**Fully decellularized versus native adult zebrafish heart ventricles**

Pooled adult zebrafish ventricles were either left untreated or fully decellularized with SDS, which removes most cellular protein and leaves the extracellular matrix scaffold. Equal amounts of protein from each preparation were compared, so the list shows which proteins become concentrated once cellular material is removed.

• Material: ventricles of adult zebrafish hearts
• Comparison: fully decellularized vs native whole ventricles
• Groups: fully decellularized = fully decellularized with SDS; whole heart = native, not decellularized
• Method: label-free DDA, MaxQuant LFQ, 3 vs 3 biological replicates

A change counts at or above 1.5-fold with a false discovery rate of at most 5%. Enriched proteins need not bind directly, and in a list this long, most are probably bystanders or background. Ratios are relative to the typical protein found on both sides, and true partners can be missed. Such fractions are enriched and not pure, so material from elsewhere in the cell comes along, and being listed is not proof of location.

Of 344 proteins tested, 127 were enriched.

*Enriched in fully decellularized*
Collagen, type VI, alpha 4a (col6a6): 310x, 3/3 agree; Collagen, type VI, alpha 3 (col6a3): 76x, 3/3 agree; Collagen, type VI, alpha 2 (col6a2): 68x, 3/3 agree; von Willebrand factor (vwf): 65x, 3/3 agree; Collagen, type VI, alpha 1 (col6a1): 48x, 3/3 agree; Fibronectin 1b (fn1b): 47x, 3/3 agree; Procollagen type I alpha 2 chain (col1a2): 34x, 3/3 agree; Titin a (ttna): 10x, 3/3 agree; Titin, tandem duplicate 1 (ttnb): 9.3x, 3/3 agree; Fibrinogen beta chain (fgb): 7.5x, 3/3 agree; Fgg protein (fgg): 7x, 3/3 agree; Spectrin beta chain (A0A0G2L1F5): 5.9x, 3/3 agree; Laminin subunit gamma-1 (lamc1): 5x, 3/3 agree; ARVCF, delta catenin family member b (arvcfb): 4.9x, 3/3 agree; Plectin b (plecb): 4.9x, 3/3 agree; Laminin, alpha 4 (lama4): 4.7x, 3/3 agree; AHNAK nucleoprotein (ahnak): 4.5x, 3/3 agree.
Fibrinogen alpha chain (fga): 4.5x, 3/3 agree; Extended synaptotagmin-like protein 1b (esyt1b): 4.3x, 3/3 agree; Laminin alpha 5 (lama5): 4.3x, 3/3 agree; ATP synthase membrane subunit eb (atp5ib): 4.2x, 3/3 agree; Cytochrome c oxidase subunit 7A1, mitochondrial (cox7a1): 4.2x, 3/3 agree; Add3a protein (add3a): 4.2x, 3/3 agree; Vdac1 protein (vdac1): 3.7x, 3/3 agree; Ankyrin 3b (ank3b): 3.6x, 3/3 agree; Cytochrome c oxidase subunit 2 (mt-co2): 3.4x, 3/3 agree; Transglutaminase 1 like 1 (A0A2R8QKL9): 3.4x, 3/3 agree; adducin 1 (Alpha) (add1): 3.4x, 3/3 agree; NADH-ubiquinone oxidoreductase chain 1 (mt-nd1): 3.3x, 3/3 agree; Spectrin beta chain (sptb): 3.2x, 3/3 agree; Slc8a1a protein (slc8a1a): 3.2x, 3/3 agree; Plakophilin 3b (LOC100330353): 3.1x, 3/3 agree; Protein-glutamine gamma-glutamyltransferase (tgm2b): 3x, 3/3 agree; Ubiquinol-cytochrome c reductase, complex III subunit X (uqcr10): 3x, 3/3 agree.
Vdac2 protein (vdac2): 2.9x, 3/3 agree; Sorbin and SH3 domain-containing 1 (A0A0R4IP30): 2.8x, 3/3 agree; Voltage-dependent anion channel 3 (vdac3): 2.7x, 3/3 agree; Popeye domain-containing 2 (popdc2): 2.6x, 3/3 agree; Annexin (anxa6): 2.6x, 3/3 agree; Filamin C, gamma a (actin-binding protein 280) (flnca): 2.5x, 3/3 agree; Popeye domain-containing protein 1 (popdc1): 2.4x, 3/3 agree; Filamin C, gamma b (actin-binding protein 280) (flncb): 2.3x, 3/3 agree; Spectrin alpha, non-erythrocytic 1 (spna2): 2.3x, 3/3 agree; Calpastatin (cast): 2.3x, 3/3 agree; Myosin heavy chain 7-like (vmhcl): 2.3x, 3/3 agree; Creatine kinase, mitochondrial 2a (sarcomeric) (A0A2R9YJH5): 2.3x, 3/3 agree; Myosin, heavy chain 6, cardiac muscle, alpha (myh6): 2.2x, 3/3 agree; Moesin a (msna): 2.2x, 3/3 agree; Sodium/potassium-transporting ATPase subunit alpha (atp1a1a.1): 2.1x, 3/3 agree; Annexin (anxa11a): 2.1x, 3/3 agree; Ventricular myosin heavy chain (vmhc): 2.1x, 3/3 agree.
Sorbin and SH3 domain-containing 2a (sorbs2a): 2.1x, 3/3 agree; Copine I (cpne1): 2.1x, 2/2 agree; Heterochromatin protein 1,-binding protein 3 (hp1bp3): 2x, 3/3 agree; Catenin beta-1 (ctnnb1): 2x, 3/3 agree; Myomesin 2a (CR847973.1): 2x, 3/3 agree; Myosin-binding protein C, cardiac (mybpc3): 2x, 3/3 agree; Myomesin 1b (A0A0R4IGQ8): 1.9x, 3/3 agree; Ubiquitin B (ubb): 1.9x, 3/3 agree; Cytochrome c oxidase subunit Vb 2 (cox5b2): 1.9x, 3/3 agree; Catenin alpha-1 (ctnna1): 1.8x, 3/3 agree; Four and a half LIM domains 2a (fhl2a): 1.8x, 3/3 agree; Large ribosomal subunit protein eL24 (rpl24): 1.7x, 3/3 agree; Carnitine palmitoyltransferase 1Ab (liver) (si:ch211-236l14.3): 1.7x, 3/3 agree; Non-selective voltage-gated ion channel VDAC3 (zgc:56235): 1.7x, 3/3 agree; Khdrbs1 protein (khdrbs1a): 1.6x, 3/3 agree; Sodium/potassium-transporting ATPase subunit alpha (atp1a3b): 1.6x, 3/3 agree; V-ral simian leukemia viral oncogene homolog Ba (ras-related) (ralba): 1.6x, 3/3 agree.

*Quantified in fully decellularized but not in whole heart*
Heparan sulfate proteoglycan 2 (hspg2): 3/3 replicates; Myosin, heavy chain 7B, cardiac muscle, beta b (myh7bb): 3/3 replicates; Periostin (postnb): 3/3 replicates; Inter-alpha-trypsin inhibitor heavy chain 2 (itih2): 3/3 replicates; Collagen, type IV, alpha 2 (col4a2): 3/3 replicates; Desmoplakin-B (dspb): 3/3 replicates; EMILIN-1-A (emilin1a): 3/3 replicates; Calcium-transporting ATPase (si:dkey-28b4.8): 3/3 replicates; Novel protein similar to vertebrate pentaxin-related (CH211-232P17.2-001): 3/3 replicates; Paralemmin-1 (palm1b): 3/3 replicates; Obscurin, cytoskeletal calmodulin and titin-interacting RhoGEF b (A0A140LGX4): 3/3 replicates; Col1a1 protein (col1a1a): 3/3 replicates; Elastin microfibril interfacer 1b (emilin1b): 3/3 replicates; Myosin, heavy chain b (myhb): 3/3 replicates; Plectin a (pleca): 3/3 replicates; Obscurin, cytoskeletal calmodulin and titin-interacting RhoGEF b (A0A140LFP0): 3/3 replicates; Collagen, type I, alpha 3 (col1a1b): 3/3 replicates; Ryanodine receptor 2b (cardiac) (ryr2b): 3/3 replicates; Utrophin (A0A0H2UKN4): 3/3 replicates; Obscurin, cytoskeletal calmodulin and titin-interacting RhoGEF b (obscnb): 3/3 replicates; Microsomal glutathione S-transferase 3a (mgst3): 3/3 replicates; Laminin, beta 1b (lamb1b): 3/3 replicates; Collagen type V alpha-1 (col5a1): 3/3 replicates.
Annexin (anxa11b): 3/3 replicates; Integrin beta (itgb1b): 3/3 replicates; Fibrillin 2 (fbn2b): 3/3 replicates; Transmembrane protein 256 (tmem256): 3/3 replicates; Monocarboxylate transporter 4b (slc16a3): 3/3 replicates; Laminin, beta 2 (laminin S) (lamb2): 3/3 replicates; NADH-ubiquinone oxidoreductase chain 5 (mt-nd5): 3/3 replicates; Inter-alpha-trypsin inhibitor heavy chain H3 (itih3a.1): 3/3 replicates; ATP synthase F(0) complex subunit a (mt-atp6): 3/3 replicates; Nidogen 1a (nid1a): 3/3 replicates; Talin 1 (tln1): 3/3 replicates; Caveolin (cav1): 3/3 replicates; Ubiquinol-cytochrome c reductase, complex III subunit VII (uqcrq): 3/3 replicates; Coiled-coil domain-containing 141 (ccdc141): 3/3 replicates; Alkaline phosphatase (alpl): 3/3 replicates; Collagen, type I, alpha 3 (col1a1b): 3/3 replicates; LIM domain 7a (lmo7a): 3/3 replicates; Collagen, type XII, alpha 1a (col12a1a): 3/3 replicates; Sorting and assembly machinery component 50 homolog B (samm50b): 3/3 replicates; Dynein cytoplasmic 1 heavy chain 1 (dync1h1): 3/3 replicates; NADH:ubiquinone oxidoreductase subunit A11 (ndufa11): 3/3 replicates; Si:dkey-108k21.21 (zgc:153405): 3/3 replicates; Multimerin 2a (mmrn2a): 3/3 replicates.
Novel protein similar to vertebrate dermatopontin (DPT) (dpt): 3/3 replicates; Leucine-rich repeat-containing 15 (lrrc15): 3/3 replicates; 60S ribosomal protein L6 (rpl6): 3/3 replicates; Leucine rich repeat containing 17 (lrrc17): 3/3 replicates; Periaxin (A0A2R8QI77): 3/3 replicates; Synaptopodin 2-like b (synpo2lb): 3/3 replicates; Peptidyl-prolyl cis-trans isomerase (ppib): 3/3 replicates; Rho-related GTP-binding protein RhoA-C (rhoac/rhoaa/rhoab/…): 3/3 replicates; Amine oxidase (aoc2): 3/3 replicates; 60S ribosomal protein L14 (rpl14): 3/3 replicates; Nidogen 1b (A0A140LFY0): 3/3 replicates; Copine III (cpne3): 3/3 replicates; Tight junction protein 1b (tjp1b): 3/3 replicates.

The largest gains are in matrix proteins: collagen VI chains, collagen I and fibronectin 1b, along with von Willebrand factor. Laminins and fibrinogens also rise, and perlecan, periostin and EMILINs are detected only after decellularization. Because equal protein amounts were compared, these increases are relative enrichments and do not mean more matrix was made. Titin, plectin and spectrins also rise, so insoluble cytoskeletal material co-purifies with the scaffold.